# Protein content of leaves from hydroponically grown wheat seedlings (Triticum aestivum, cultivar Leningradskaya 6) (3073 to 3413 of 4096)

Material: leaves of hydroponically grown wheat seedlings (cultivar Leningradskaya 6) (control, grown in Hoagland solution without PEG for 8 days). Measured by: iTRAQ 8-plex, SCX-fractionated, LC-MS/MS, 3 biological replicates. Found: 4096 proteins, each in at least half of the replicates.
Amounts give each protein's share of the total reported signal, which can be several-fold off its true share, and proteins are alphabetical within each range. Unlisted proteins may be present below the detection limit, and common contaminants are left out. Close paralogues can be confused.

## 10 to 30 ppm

| Gene or accession | Protein |
| --- | --- |
| 4N5.2 | Putative eukaryotic peptide chain release factor subunit 1-3 |
| 6-FEH | Fructan 6-exohydrolase |
| A0A1D6DIM8 | Obg-like ATPase 1 |
| A0A3B5Y3H2 | Phosphoglycerate kinase |
| A0A3B5ZYI7 | Carboxypeptidase |
| A0A3B6AW22 | isopentenyl-diphosphate Delta-isomerase |
| A0A3B6AXE5 | Protein kinase domain-containing protein |
| A0A3B6CD73 | Nucleoredoxin |
| A0A3B6CGK8 | allantoinase |
| A0A3B6DPM4 | ATP synthase subunit beta |
| A0A3B6FIB9 | Tryptophan synthase beta chain-like PALP domain-containing protein |
| A0A3B6FN83 | Ribulose bisphosphate carboxylase large chain |
| A0A3B6FP06 | RRM domain-containing protein |
| A0A3B6GMS8 | PH domain-containing protein |
| A0A3B6GSG2 | Prefoldin subunit 6 |
| A0A3B6H0D5 | NAD(P)H-quinone oxidoreductase subunit N chloroplastic |
| A0A3B6HY41 | Aldehyde dehydrogenase |
| A0A3B6HY81 | Peptidyl-prolyl cis-trans isomerase |
| A0A3B6HZB6 | PHP |
| A0A3B6ING3 | Homeobox domain-containing protein |
| A0A3B6ISN2 | Serine aminopeptidase S33 domain-containing protein |
| A0A3B6JGG1 | Calcium-dependent protein kinase |
| A0A3B6JHI3 | Dirigent protein |
| A0A3B6KRD0 | LysM domain-containing protein |
| A0A3B6LJ38 | DUF6598 domain-containing protein |
| A0A3B6LWF0 | Dihydrolipoamide acetyltransferase component of pyruvate dehydrogenase complex |
| A0A3B6MX94 | Uncharacterized protein |
| A0A3B6MXY1 | Cupin type-1 domain-containing protein |
| A0A3B6NHP5 | Flowering-promoting factor 1-like protein 3 |
| A0A3B6NTI7 | Ribulose bisphosphate carboxylase large subunit C-terminal domain-containing protein |
| A0A3B6PSR6 | Haloacid dehalogenase-like hydrolase domain-containing protein |
| A0A3B6QC82 | Programmed cell death protein 4-like |
| A0A3B6QFE4 | NAD(P)H-hydrate epimerase |
| A0A3B6QFU0 | ZAC |
| A0A3B6RCH9 | Uncharacterized protein |
| A0A3B6RDT3 | N-acyl-aliphatic-L-amino acid amidohydrolase |
| A0A3B6RDT8 | PsbP C-terminal domain-containing protein |
| A0A3B6RIJ5 | SOUL heme-binding protein |
| A0A3B6TMF0 | RRM domain-containing protein |
| A0A3B6TQF2 | PsbP C-terminal domain-containing protein |
| A0A3B6TZ43 | ER membrane protein complex subunit 7 beta-sandwich domain-containing protein |
| BCP | Blue copper protein |
| CAD12 | cinnamyl-alcohol dehydrogenase |
| CAMPLR22A2D_LOCUS1188 | Genome assembly chromosome: II |
| CAMPLR22A2D_LOCUS1524 | Genome assembly chromosome: II |
| CAMPLR22A2D_LOCUS1601 | Genome assembly chromosome: II |
| CAMPLR22A2D_LOCUS1772 | Genome assembly chromosome: II |
| CAMPLR22A2D_LOCUS2028 | Genome assembly chromosome: II |
| CAMPLR22A2D_LOCUS2741 | 40S ribosomal protein S8 |
| CAMPLR22A2D_LOCUS2813 | Branchpoint-bridging protein |
| CAMPLR22A2D_LOCUS3238 | Aldose 1-epimerase |
| CAMPLR22A2D_LOCUS4578 | Genome assembly chromosome: II |
| CAMPLR22A2D_LOCUS5724 | Peroxidase |
| CAMPLR22A2D_LOCUS5740 | Peroxidase |
| CAMPLR22A2D_LOCUS844 | Genome assembly chromosome: II |
| CS66 | Cold shock protein CS66 |
| FBA11 | Fructose-bisphosphate aldolase |
| LOC100049047 | MBD6-5DS |
| LOC100125679 | Cold-responsive protein |
| LOC123042685 | Barwin domain-containing protein |
| LOC123043781 | Xylose isomerase |
| LOC123044492 | Chaperonin-like RbcX protein |
| LOC123044707 | Thioredoxin domain-containing protein |
| LOC123044878 | Glycine-rich RNA-binding protein |
| LOC123044982 | GYF domain-containing protein |
| LOC123045154 | PCI domain-containing protein |
| LOC123045993 | Isocitrate dehydrogenase |
| LOC123046466 | Coatomer subunit epsilon |
| LOC123046607 | MIP18 family-like domain-containing protein |
| LOC123046713 | Prefoldin subunit 2 |
| LOC123046926 | Glycosyltransferase |
| LOC123046933 | C3H1-type domain-containing protein |
| LOC123047478 | Nudix hydrolase domain-containing protein |
| LOC123051677 | PspA/IM30 family protein |
| LOC123051678 | Ketoreductase domain-containing protein |
| LOC123051845 | Uncharacterized protein |
| LOC123052339 | Pre-mRNA-splicing factor 18 |
| LOC123052913 | Tetratricopeptide SHNi-TPR domain-containing protein |
| LOC123053877 | Nitronate monooxygenase domain-containing protein |
| LOC123054000 | Aromatic amino acid beta-eliminating lyase/threonine aldolase domain-containing protein |
| LOC123054001 | 3-hydroxyacyl-[acyl-carrier-protein] dehydratase |
| LOC123054116 | H15 domain-containing protein |
| LOC123054522 | Uncharacterized protein |
| LOC123058353 | Aldehyde dehydrogenase domain-containing protein |
| LOC123059492 | Rab-GAP TBC domain-containing protein |
| LOC123059949 | Alpha-glucosidase |
| LOC123060546 | Phospholipase D |
| LOC123060594 | KOW domain-containing protein |
| LOC123060643 | Uncharacterized protein |
| LOC123061043 | RRM domain-containing protein |
| LOC123061312 | Peptidase M20 dimerisation domain-containing protein |
| LOC123062298 | 3-hydroxybutyryl-CoA dehydrogenase |
| LOC123062324 | 4-(cytidine 5'-diphospho)-2-C-methyl-D-erythritol kinase |
| LOC123062497 | Ureidoglycolate hydrolase |
| LOC123062532 | 50S ribosomal protein L17 |
| LOC123062701 | Uricase |
| LOC123063035 | proline--tRNA ligase |
| LOC123063553 | NAD-dependent epimerase/dehydratase domain-containing protein |
| LOC123066005 | Pectinesterase inhibitor domain-containing protein |
| LOC123068167 | Subtilisin-like protease |
| LOC123069877 | ATP-dependent Clp protease proteolytic subunit |
| LOC123070534 | Methionyl-tRNA formyltransferase mitochondrial |
| LOC123072149 | cinnamyl-alcohol dehydrogenase |
| LOC123075750 | Gnk2-homologous domain-containing protein |
| LOC123076901 | Alpha-glucosidase |
| LOC123077046 | Uncharacterized protein |
| LOC123077260 | Fungal lipase-like domain-containing protein |
| LOC123077521 | MAR-binding filament-like protein 1 |
| LOC123078499 | Btz domain-containing protein |
| LOC123079171 | Uncharacterized protein |
| LOC123079586 | S5 DRBM domain-containing protein |
| LOC123080016 | S1 motif domain-containing protein |
| LOC123080244 | proline--tRNA ligase |
| LOC123080343 | DEK-C domain-containing protein |
| LOC123085481 | Arginine biosynthesis bifunctional protein ArgJ chloroplastic |
| LOC123085830 | NAC-A/B domain-containing protein |
| LOC123087052 | Adenylyl cyclase-associated protein |
| LOC123087161 | Pinin/SDK/MemA protein domain-containing protein |
| LOC123087349 | VOC domain-containing protein |
| LOC123087498 | Outer envelope pore protein 24 chloroplastic |
| LOC123088190 | Magnesium-protoporphyrin IX methyltransferase C-terminal domain-containing protein |
| LOC123088564 | 50S ribosomal protein L9 chloroplastic |
| LOC123088581 | Beta-fructofuranosidase |
| LOC123091223 | Rieske domain-containing protein |
| LOC123092203 | Macro domain-containing protein |
| LOC123092236 | Ycf54-like protein |
| LOC123092330 | ATP-dependent Clp protease proteolytic subunit |
| LOC123092723 | Beta-galactosidase |
| LOC123092865 | Coatomer subunit gamma |
| LOC123093005 | CCT-beta |
| LOC123093112 | J domain-containing protein |
| LOC123093206 | YTH domain-containing family protein |
| LOC123093632 | LysM domain-containing protein |
| LOC123094336 | Phytocyanin domain-containing protein |
| LOC123094560 | Dirigent protein |
| LOC123094596 | Uncharacterized protein |
| LOC123095568 | Short-chain dehydrogenase/reductase |
| LOC123095660 | RRM domain-containing protein |
| LOC123095822 | Plastid lipid-associated protein/fibrillin conserved domain-containing protein |
| LOC123095840 | peptidylprolyl isomerase |
| LOC123095877 | phosphoglucomutase (alpha-D-glucose-1 6-bisphosphate-dependent) |
| LOC123095882 | NADH dehydrogenase [ubiquinone] iron-sulfur protein 1 mitochondrial |
| LOC123096170 | Photosynthetic NDH subunit of subcomplex B 1 chloroplastic |
| LOC123096190 | HTH La-type RNA-binding domain-containing protein |
| LOC123096218 | Rieske domain-containing protein |
| LOC123096818 | Xyloglucan endotransglucosylase/hydrolase |
| LOC123097396 | Aminopeptidase P1 |
| LOC123097478 | Beta-adaptin-like protein |
| LOC123098473 | Photosynthetic NDH subunit of subcomplex B 2 chloroplastic |
| LOC123098523 | Mitochondrial fission 1 protein |
| LOC123099062 | Cell wall invertase |
| LOC123099207 | Uncharacterized protein |
| LOC123101978 | Phosphoinositide phosphatase SAC9 |
| LOC123102643 | shikimate dehydrogenase (NADP(+)) |
| LOC123102898 | Clp R domain-containing protein |
| LOC123103341 | Protein kinase domain-containing protein |
| LOC123103389 | Fe-S metabolism associated domain-containing protein |
| LOC123103674 | Annexin |
| LOC123104606 | mRNA decay factor PAT1 domain-containing protein |
| LOC123104638 | PCI domain-containing protein |
| LOC123104750 | C2 NT-type domain-containing protein |
| LOC123105013 | YTH domain-containing family protein |
| LOC123105027 | Beta-glucosidase |
| LOC123105119 | Alpha-N-acetylglucosaminidase |
| LOC123105175 | 40S ribosomal protein S29 |
| LOC123105517 | RNA helicase |
| LOC123106576 | Co-chaperone protein p23 |
| LOC123111086 | Outer envelope pore protein 37 chloroplastic |
| LOC123111474 | aspartate--tRNA ligase |
| LOC123111556 | ABC1 atypical kinase-like domain-containing protein |
| LOC123112532 | Enoyl reductase (ER) domain-containing protein |
| LOC123113517 | Obg-like ATPase 1 |
| LOC123113592 | MD-2-related lipid-recognition domain-containing protein |
| LOC123115065 | Heat shock 70 kDa protein 14 |
| LOC123115851 | Uncharacterized protein |
| LOC123116120 | Strictosidine synthase conserved region domain-containing protein |
| LOC123119319 | MPBQ/MBSQ family SAM-binding methyltransferase profile domain-containing protein |
| LOC123119383 | Pectinesterase |
| LOC123119642 | Heparanase-like protein 1 |
| LOC123119853 | Probable bifunctional methylthioribulose-1-phosphate dehydratase/enolase-phosphatase E1 |
| LOC123120013 | quinolinate synthase |
| LOC123120015 | ubiquitinyl hydrolase 1 |
| LOC123120374 | Chalcone-flavonone isomerase family protein |
| LOC123120873 | Acetyl-CoA C-acetyltransferase |
| LOC123121747 | Alpha/beta hydrolase fold-3 domain-containing protein |
| LOC123121887 | Metallo-beta-lactamase domain-containing protein |
| LOC123122480 | Secretory protein |
| LOC123122776 | AB hydrolase-1 domain-containing protein |
| LOC123122832 | Beta-glucosidase |
| LOC123123023 | Citrate synthase |
| LOC123123261 | DUF1618 domain-containing protein |
| LOC123123425 | ABC transporter C family member 14 |
| LOC123123452 | Ornithine cyclodeaminase |
| LOC123123684 | Mitochondrial transcription termination factor family protein |
| LOC123123830 | NAD-dependent epimerase/dehydratase domain-containing protein |
| LOC123125730 | Uncharacterized protein |
| LOC123127183 | C2 NT-type domain-containing protein |
| LOC123127922 | tripeptidyl-peptidase II |
| LOC123128388 | Protein kinase domain-containing protein |
| LOC123128719 | Dehydrin |
| LOC123128868 | Ribonucleoside-diphosphate reductase |
| LOC123129169 | Pierisin-like domain-containing protein |
| LOC123132411 | Pyruvate phosphate dikinase |
| LOC123133595 | AB hydrolase-1 domain-containing protein |
| LOC123135382 | Rhodanese domain-containing protein |
| LOC123136263 | TOG domain-containing protein |
| LOC123136306 | protein-serine/threonine phosphatase |
| LOC123136730 | POTRA domain-containing protein |
| LOC123136844 | Cyclase |
| LOC123137572 | Carboxypeptidase |
| LOC123137975 | PDZ domain-containing protein |
| LOC123138368 | Methionine aminopeptidase |
| LOC123138516 | Subtilisin-like protease |
| LOC123138725 | Uncharacterized protein |
| LOC123138798 | Histone H4 |
| LOC123140115 | Uncharacterized protein |
| LOC123141316 | peptidylprolyl isomerase |
| LOC123142823 | Nop domain-containing protein |
| LOC123142920 | Rhodanese domain-containing protein |
| LOC123143070 | NAD-dependent epimerase/dehydratase domain-containing protein |
| LOC123143227 | Peroxidase |
| LOC123144162 | Phosphoglycerate kinase |
| LOC123144206 | Fumarylacetoacetase |
| LOC123144383 | Serine/threonine-protein phosphatase |
| LOC123144510 | Apoptosis inhibitor 5 |
| LOC123144837 | TOG domain-containing protein |
| LOC123144904 | Carboxypeptidase |
| LOC123145027 | S-adenosylmethionine synthase |
| LOC123145213 | ornithine carbamoyltransferase |
| LOC123145231 | FAD/NAD(P)-binding domain-containing protein |
| LOC123145271 | Thioredoxin reductase |
| LOC123145434 | Dihydroorotate dehydrogenase domain-containing protein |
| LOC123145480 | AAA+ ATPase domain-containing protein |
| LOC123145697 | THO complex subunit 5B |
| LOC123146053 | Rho termination factor N-terminal domain-containing protein |
| LOC123146227 | Fibrillarin |
| LOC123146255 | O-methyltransferase domain-containing protein |
| LOC123146317 | DUF6817 domain-containing protein |
| LOC123147753 | Protein CHUP1 chloroplastic |
| LOC123147917 | DJ-1/PfpI domain-containing protein |
| LOC123147953 | Peroxidase |
| LOC123148008 | EF-hand domain-containing protein |
| LOC123148589 | NAD(P)-binding domain-containing protein |
| LOC123148737 | Xyloglucan endotransglucosylase/hydrolase |
| LOC123148968 | LIM zinc-binding domain-containing protein |
| LOC123149858 | FAD-binding PCMH-type domain-containing protein |
| LOC123149893 | Prolyl endopeptidase |
| LOC123149972 | Ubiquitin receptor RAD23 |
| LOC123151506 | Pyridoxamine 5'-phosphate oxidase putative domain-containing protein |
| LOC123151632 | Peroxidase |
| LOC123151793 | Threonylcarbamoyl-AMP synthase |
| LOC123152033 | glycine--tRNA ligase |
| LOC123152085 | PABS domain-containing protein |
| LOC123154401 | Chalcone synthase |
| LOC123155721 | Thioredoxin domain-containing protein |
| LOC123157229 | CTLH domain-containing protein |
| LOC123157361 | DJ-1/PfpI domain-containing protein |
| LOC123159425 | Caffeoyl-CoA O-methyltransferase |
| LOC123159455 | Uncharacterized protein |
| LOC123159637 | Putative gamma-glutamylcyclotransferase |
| LOC123160117 | V-SNARE coiled-coil homology domain-containing protein |
| LOC123161310 | BolA-like protein |
| LOC123161694 | Histone H2A |
| LOC123162241 | Xyloglucan endotransglucosylase/hydrolase |
| LOC123164126 | EF-hand domain-containing protein |
| LOC123164331 | RRM domain-containing protein |
| LOC123164630 | L-ascorbate peroxidase |
| LOC123164645 | PABS domain-containing protein |
| LOC123164647 | Glycosyltransferase |
| LOC123165025 | Subtilisin-like protease |
| LOC123165032 | FAD/NAD(P)-binding domain-containing protein |
| LOC123165034 | Enoyl reductase (ER) domain-containing protein |
| LOC123165306 | Histone H2B |
| LOC123165450 | 60S ribosomal protein L13 |
| LOC123166124 | Pyridoxamine 5'-phosphate oxidase putative domain-containing protein |
| LOC123167065 | DNA/RNA-binding protein Alba-like domain-containing protein |
| LOC123167243 | Bet v I/Major latex protein domain-containing protein |
| LOC123167575 | Phi-1-like phosphate-induced protein |
| LOC123167771 | Peptidase A1 domain-containing protein |
| LOC123167905 | NmrA-like domain-containing protein |
| LOC123168059 | Secretory protein |
| LOC123168402 | SOUL heme-binding protein |
| LOC123168742 | Auxin response factor |
| LOC123168888 | Tubulin beta chain |
| LOC123170395 | glycine--tRNA ligase |
| LOC123172865 | DUF1618 domain-containing protein |
| LOC123179993 | Gnk2-homologous domain-containing protein |
| LOC123180962 | 3-ketoacyl-CoA thiolase |
| LOC123180973 | DUF1338 domain-containing protein |
| LOC123181025 | phosphoribosylformylglycinamidine synthase |
| LOC123181101 | Uncharacterized protein |
| LOC123181279 | Chloroplast inner envelope protein |
| LOC123181327 | ATP synthase subunit alpha |
| LOC123181412 | Ornithine cyclodeaminase |
| LOC123181524 | Phagocyte signaling-impaired protein |
| LOC123181815 | RRM domain-containing protein |
| LOC123182413 | ADP-ribosylation factor |
| LOC123183064 | TATA element modulatory factor 1 TATA binding domain-containing protein |
| LOC123183129 | CobW/HypB/UreG nucleotide-binding domain-containing protein |
| LOC123184761 | UspA domain-containing protein |
| LOC123187008 | Glycosyltransferase |
| LOC123187584 | Nop domain-containing protein |
| LOC123187713 | COX VIIa-like protein |
| LOC123187913 | Cytochrome c oxidase subunit |
| LOC123188271 | MSP domain-containing protein |
| LOC123188547 | Uncharacterized protein |
| LOC123188687 | valine--tRNA ligase |
| LOC123189093 | Myb-like domain-containing protein |
| LOC123189538 | Eukaryotic translation initiation factor 4B1 |
| LOC123190129 | Plastid lipid-associated protein/fibrillin conserved domain-containing protein |
| LOC123190488 | Carbohydrate binding module family 25 domain-containing protein |
| LOC123190618 | Adenosylhomocysteinase |
| LOC123190849 | Anthocyanin 5-aromatic acyltransferase |
| LOC123190947 | S-methyl-5-thioribose kinase |
| LOC123191101 | Nudix hydrolase domain-containing protein |
| LOC123191751 | NAD(P)H-quinone oxidoreductase subunit S chloroplastic |
| LOC543057 | Sulfurtransferase |
| LOC543101 | methylmalonate-semialdehyde dehydrogenase (CoA acylating) |
| LOC543156 | Tyrosinase copper-binding domain-containing protein |
| LOC543348 | phosphoglucomutase (alpha-D-glucose-1 6-bisphosphate-dependent) |
| LOC543432 | PDZ domain-containing protein |
| LOC543445 | glutathione transferase |
| LOC606354 | Xyloglucan endotransglucosylase/hydrolase |
| ndhJ | NAD(P)H-quinone oxidoreductase subunit J, chloroplastic |
| P26759 | Oxalate oxidase GF-3.8 |
| TAA_ctg0661b.00060.1 | Glucan endo-1 3-beta-glucosidase GII putative expressed |
| TAA_ctg0661b.00070.1 | Glucan endo-1 3-beta-glucosidase GII putative expressed |
| TaPPO | Polyphenol oxidase |
| TRAES_3BF002700080CFD_c1 | Uncharacterized protein |
| TRAES_3BF003200040CFD_c1 | Clu domain-containing protein |
| TRAES_3BF009600020CFD_c1 | NAD(P)H dehydrogenase (quinone) |
| TRAES_3BF020100140CFD_c1 | PH domain-containing protein |
| TRAES_3BF020200010CFD_c1 | NADP-dependent oxidoreductase domain-containing protein |
| TRAES_3BF044300010CFD_c1 | Gamma carbonic anhydrase 1 mitochondrial |
| TRAES_3BF058100170CFD_c1 | Enolase-phosphatase E1 |
| TRAES_3BF058900010CFD_c1 | Uncharacterized protein |
| TRAES_3BF076300030CFD_c1 | DUF538 domain-containing protein |
| TRAES_3BF087800010CFD_c1 | Malate dehydrogenase |
| TRAES_3BF110600040CFD_c1 | t-SNARE coiled-coil homology domain-containing protein |
| TRAES_3BF111600200CFD_c1 | 2-hydroxyacyl-CoA lyase |
| TRAES_3BF116800020CFD_c1 | Uncharacterized protein |